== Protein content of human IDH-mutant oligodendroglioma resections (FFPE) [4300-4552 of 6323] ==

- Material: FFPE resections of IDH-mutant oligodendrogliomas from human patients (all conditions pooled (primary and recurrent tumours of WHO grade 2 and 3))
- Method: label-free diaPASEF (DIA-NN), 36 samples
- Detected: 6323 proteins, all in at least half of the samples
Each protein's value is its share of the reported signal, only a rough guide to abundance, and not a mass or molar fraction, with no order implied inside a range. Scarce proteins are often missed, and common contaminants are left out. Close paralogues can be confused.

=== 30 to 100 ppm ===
symbol,description
AAAS,Aladin
ABCB8,Mitochondrial potassium channel ATP-binding subunit
ABTB3,Ankyrin repeat- and BTB/POZ domain-containing protein 3
ACHE,Acetylcholinesterase
AFM,Afamin
AHCTF1,Protein ELYS
AHDC1,Transcription factor Gibbin
AKT3,RAC-gamma serine/threonine-protein kinase
ALS2,Alsin
AMFR,E3 ubiquitin-protein ligase AMFR
ANAPC2,Anaphase-promoting complex subunit 2
ANAPC4,Anaphase-promoting complex subunit 4
ANAPC5,Anaphase-promoting complex subunit 5
ANKRD28,Serine/threonine-protein phosphatase 6 regulatory ankyrin repeat subunit A
AP3M2,AP-3 complex subunit mu-2
APOC1,Apolipoprotein C-I
APOC3,Apolipoprotein C-III
ARG1,Arginase-1
ARHGAP31,Rho GTPase-activating protein 31
ARHGEF9,Rho guanine nucleotide exchange factor 9
ARSF,Arylsulfatase F
ASCC2,Activating signal cointegrator 1 complex subunit 2
ATG2B,Autophagy-related protein 2 homolog B
BCAR1,Breast cancer anti-estrogen resistance protein 1
BCAS2,Pre-mRNA-splicing factor SPF27
BICD2,Protein bicaudal D homolog 2
BIRC6,Dual E2 ubiquitin-conjugating enzyme/E3 ubiquitin-protein ligase BIRC6
BRAT1,Integrator complex assembly factor BRAT1
BSCL2,Seipin
C1orf43,Protein C1orf43
C1QA,Complement C1q subcomponent subunit A
C3orf38,Uncharacterized protein C3orf38
CA11,Carbonic anhydrase-related protein 11
CAMSAP1,Calmodulin-regulated spectrin-associated protein 1
CARM1,Histone-arginine methyltransferase CARM1
CBARP,Voltage-dependent calcium channel beta subunit-associated regulatory protein
CCNL1,Cyclin-L1
CDC73,Parafibromin
CDK11B,Cyclin-dependent kinase 11B
CDKN2AIP,CDKN2A-interacting protein
CFI,Complement factor I
CIAO1,Probable cytosolic iron-sulfur protein assembly protein CIAO1
CLEC3B,Tetranectin
CNN2,Calponin-2
CNOT3,CCR4-NOT transcription complex subunit 3
CNOT4,CCR4-NOT transcription complex subunit 4
COG6,Conserved oligomeric Golgi complex subunit 6
COG7,Conserved oligomeric Golgi complex subunit 7
COL14A1,Collagen alpha-1(XIV) chain
COLGALT1,Procollagen galactosyltransferase 1
CPEB4,Cytoplasmic polyadenylation element-binding protein 4
CYTH1,Cytohesin-1
DCK,Deoxycytidine kinase
DDX27,Probable ATP-dependent RNA helicase DDX27
DDX3Y,ATP-dependent RNA helicase DDX3Y
DDX47,Probable ATP-dependent RNA helicase DDX47
DDX59,Probable ATP-dependent RNA helicase DDX59
DECR2,"Peroxisomal 2,4-dienoyl-CoA reductase [(3E)-enoyl-CoA-producing]"
DENND4B,DENN domain-containing protein 4B
DGKB,Diacylglycerol kinase beta
DHRS1,Dehydrogenase/reductase SDR family member 1
DHX29,ATP-dependent RNA helicase DHX29
DHX57,Putative ATP-dependent RNA helicase DHX57
DLGAP3,Disks large-associated protein 3
DNAJB6,DnaJ homolog subfamily B member 6
DPH1,2-(3-amino-3-carboxypropyl)histidine synthase subunit 1
EML1,Echinoderm microtubule-associated protein-like 1
ENSA,Alpha-endosulfine
EPHB2,Ephrin type-B receptor 2
ERC1,ELKS/Rab6-interacting/CAST family member 1
ERLEC1,Endoplasmic reticulum lectin 1
EXOSC9,Exosome complex component RRP45
FAM107A,Actin-associated protein FAM107A
FAM114A2,Protein FAM114A2
FAM234B,Protein FAM234B
FARP2,"FERM, ARHGEF and pleckstrin domain-containing protein 2"
FASTKD2,"FAST kinase domain-containing protein 2, mitochondrial"
FBXW11,F-box/WD repeat-containing protein 11
FOCAD,Focadhesin
FOXRED2,FAD-dependent oxidoreductase domain-containing protein 2
GABRA1,Gamma-aminobutyric acid receptor subunit alpha-1
GAS2L1,GAS2-like protein 1
GCFC2,Intron Large complex component GCFC2
GOLGA5,Golgin subfamily A member 5
GPATCH11,G patch domain-containing protein 11
GTF3C2,General transcription factor 3C polypeptide 2
HABP4,Intracellular hyaluronan-binding protein 4
HBS1L,HBS1-like protein
HEATR3,HEAT repeat-containing protein 3
HPF1,Histone PARylation factor 1
HYI,Putative hydroxypyruvate isomerase
IFIT3,Interferon-induced protein with tetratricopeptide repeats 3
IFT140,Intraflagellar transport protein 140 homolog
IGKV3-15,Immunoglobulin kappa variable 3-15
IL16,Pro-interleukin-16
IL1RAPL1,Interleukin-1 receptor accessory protein-like 1
IMPACT,Protein IMPACT
INTS13,Integrator complex subunit 13
INTS3,Integrator complex subunit 3
INTS6,Integrator complex subunit 6
IPO11,Importin-11
IPO8,Importin-8
ISCA2,"Iron-sulfur cluster assembly 2 homolog, mitochondrial"
ITFG1,T-cell immunomodulatory protein
KBTBD6,Kelch repeat and BTB domain-containing protein 6
KIAA0513,Uncharacterized protein KIAA0513
KIAA1143,Uncharacterized protein KIAA1143
KIDINS220,Kinase D-interacting substrate of 220 kDa
KPNA1,Importin subunit alpha-5
LGI1,Leucine-rich glioma-inactivated protein 1
LIPA,Lysosomal acid lipase/cholesteryl ester hydrolase
LOC400499,Vitellogenin domain-containing protein
LPGAT1,Acyl-CoA:lysophosphatidylglycerol acyltransferase 1
LRRC14,Leucine-rich repeat-containing protein 14
LRRC20,Leucine-rich repeat-containing protein 20
LRRFIP2,Leucine-rich repeat flightless-interacting protein 2
LSG1,Large subunit GTPase 1 homolog
LSM3,U6 snRNA-associated Sm-like protein LSm3
MAN2B2,Epididymis-specific alpha-mannosidase
MAPK10,Mitogen-activated protein kinase 10
MAPK14,Mitogen-activated protein kinase 14
MAST3,Microtubule-associated serine/threonine-protein kinase 3
MBD3,Methyl-CpG-binding domain protein 3
MCAT,"Malonyl-CoA-acyl carrier protein transacylase, mitochondrial"
MCM2,DNA replication licensing factor MCM2
MECR,"Enoyl-[acyl-carrier-protein] reductase, mitochondrial"
MINDY1,Ubiquitin carboxyl-terminal hydrolase MINDY-1
MORC2,ATPase MORC2
MRPL51,Large ribosomal subunit protein mL51
MRPL57,Large ribosomal subunit protein mL63
MTRES1,Mitochondrial transcription rescue factor 1
NDUFB3,NADH dehydrogenase [ubiquinone] 1 beta subcomplex subunit 3
NDUFV3,"NADH dehydrogenase [ubiquinone] flavoprotein 3, mitochondrial"
NECAB2,N-terminal EF-hand calcium-binding protein 2
NELFE,Negative elongation factor E
NHSL2,NHS-like protein 2
NOL9,Polynucleotide 5'-hydroxyl-kinase NOL9
NOP14,Nucleolar protein 14
NRP1,Neuropilin-1
NT5C3A,Cytosolic 5'-nucleotidase 3A
NUBPL,Iron-sulfur cluster transfer protein NUBPL
NUP153,Nuclear pore complex protein Nup153
NXN,Nucleoredoxin
OXSM,"3-oxoacyl-[acyl-carrier-protein] synthase, mitochondrial"
P3H1,Prolyl 3-hydroxylase 1
PACSIN3,Protein kinase C and casein kinase substrate in neurons protein 3
PAK3,Serine/threonine-protein kinase PAK 3
PANK2,"Pantothenate kinase 2, mitochondrial"
PCDH17,Protocadherin-17
PEX5,Peroxisomal targeting signal 1 receptor
PHACTR1,Phosphatase and actin regulator 1
PHACTR3,Phosphatase and actin regulator 3
PHLPP1,PH domain leucine-rich repeat-containing protein phosphatase 1
PIK3R2,Phosphatidylinositol 3-kinase regulatory subunit beta
PIPOX,Peroxisomal sarcosine oxidase
PJA1,E3 ubiquitin-protein ligase Praja-1
PKLR,Pyruvate kinase PKLR
PM20D2,Xaa-Arg dipeptidase
POLG,DNA polymerase subunit gamma-1
POMT1,Protein O-mannosyl-transferase 1
PON1,Serum paraoxonase/arylesterase 1
POP1,Ribonucleases P/MRP protein subunit POP1
PPFIA4,Liprin-alpha-4
PPIL3,Peptidyl-prolyl cis-trans isomerase-like 3
PPM1E,Protein phosphatase 1E
PPP1R10,Serine/threonine-protein phosphatase 1 regulatory subunit 10
PPP4R1,Serine/threonine-protein phosphatase 4 regulatory subunit 1
PRKD1,Serine/threonine-protein kinase D1
PROS1,Vitamin K-dependent protein S
PSMD10,26S proteasome non-ATPase regulatory subunit 10
PTDSS1,Phosphatidylserine synthase 1
PTPRJ,Receptor-type tyrosine-protein phosphatase eta
PTPRN,Receptor-type tyrosine-protein phosphatase-like N
PVR,Poliovirus receptor
PWP1,Periodic tryptophan protein 1 homolog
PYCR2,Pyrroline-5-carboxylate reductase 2
Q6ZSR9,Uncharacterized protein FLJ45252
RAB13,Ras-related protein Rab-13
RAB28,Ras-related protein Rab-28
RALYL,RNA-binding Raly-like protein
RASAL1,RasGAP-activating-like protein 1
RGS6,Regulator of G-protein signaling 6
RPS6KB1,Ribosomal protein S6 kinase beta-1
RSF1,Remodeling and spacing factor 1
RSRC2,Arginine/serine-rich coiled-coil protein 2
RTF2,Replication termination factor 2
SAE1,SUMO-activating enzyme subunit 1
SAMD4B,Protein Smaug homolog 2
SAP30BP,SAP30-binding protein
SAPCD2,Suppressor APC domain-containing protein 2
SEC61A1,Protein transport protein Sec61 subunit alpha isoform 1
SECISBP2L,Selenocysteine insertion sequence-binding protein 2-like
SEMA4C,Semaphorin-4C
SEPTIN6,Septin-6
SESN3,Sestrin-3
SH2B1,SH2B adapter protein 1
SHANK2,SH3 and multiple ankyrin repeat domains protein 2
SIK2,Serine/threonine-protein kinase SIK2
SIN3A,Paired amphipathic helix protein Sin3a
SLC25A23,Mitochondrial adenyl nucleotide antiporter SLC25A23
SLC25A35,Solute carrier family 25 member 35
SLC25A42,Mitochondrial coenzyme A transporter SLC25A42
SLMAP,Sarcolemmal membrane-associated protein
SMPD3,Sphingomyelin phosphodiesterase 3
SNAP47,Synaptosomal-associated protein 47
SPATA2,Spermatogenesis-associated protein 2
SPG21,Maspardin
SPIN1,Spindlin-1
SRBD1,S1 RNA-binding domain-containing protein 1
STRBP,Spermatid perinuclear RNA-binding protein
STX5,Syntaxin-5
SYBU,Syntabulin
TATDN1,Deoxyribonuclease TATDN1
TBC1D1,TBC1 domain family member 1
TBC1D13,TBC1 domain family member 13
TBL1XR1,F-box-like/WD repeat-containing protein TBL1XR1
TCF12,Transcription factor 12
TDRKH,Tudor and KH domain-containing protein
TENM4,Teneurin-4
TFAP4,Transcription factor AP-4
TIMMDC1,"Complex I assembly factor TIMMDC1, mitochondrial"
TIMP3,Metalloproteinase inhibitor 3
TMEM192,Transmembrane protein 192
TMEM263,Transmembrane protein 263
TPGS1,Tubulin polyglutamylase complex subunit 1
TRAFD1,TRAF-type zinc finger domain-containing protein 1
TRIM4,E3 ubiquitin-protein ligase TRIM4
TSSC4,U5 small nuclear ribonucleoprotein TSSC4
TTC28,Tetratricopeptide repeat protein 28
TUB,Tubby protein homolog
TUBA3E,Tubulin alpha-3E chain
TYMP,Thymidine phosphorylase
U2AF1,Splicing factor U2AF 35 kDa subunit
UBAC1,Ubiquitin-associated domain-containing protein 1
UBAC2,Ubiquitin-associated domain-containing protein 2
UBE2J1,Ubiquitin-conjugating enzyme E2 J1
UBP1,Upstream-binding protein 1
UNC45A,Protein unc-45 homolog A
USP54,Ubiquitin carboxyl-terminal hydrolase 54
UST,Uronyl 2-sulfotransferase
UVRAG,UV radiation resistance-associated gene protein
VAMP7,Vesicle-associated membrane protein 7
VIRMA,Protein virilizer homolog
WASHC3,WASH complex subunit 3
WIPF1,WAS/WASL-interacting protein family member 1
XIAP,E3 ubiquitin-protein ligase XIAP
XRN1,5'-3' exoribonuclease 1
Y-FGCZCont00124,zz_FGCZCont0123_P02662_CASA1_BOVIN blastpHomologue_1.0e-158
ZC3H15,Zinc finger CCCH domain-containing protein 15
ZER1,Protein zer-1 homolog
ZFYVE26,Zinc finger FYVE domain-containing protein 26
ZNF462,Zinc finger protein 462
ZRANB2,Zinc finger Ran-binding domain-containing protein 2